Pleckstrin homology like domain family B member 1 (PHLDB1), Bos taurus

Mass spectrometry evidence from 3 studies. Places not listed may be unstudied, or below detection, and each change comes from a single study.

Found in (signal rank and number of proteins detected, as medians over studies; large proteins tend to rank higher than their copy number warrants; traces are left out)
- MDBK cells [#960 of 3100 (1 study)]
- MDBK cells (Bos taurus with Caprine alphaherpesvirus 1) [#1100 of 3100 (1 study)]
- testis [#1900 of 4400 (1 study)]
- kidney [#2900 of 5200 (1 study)]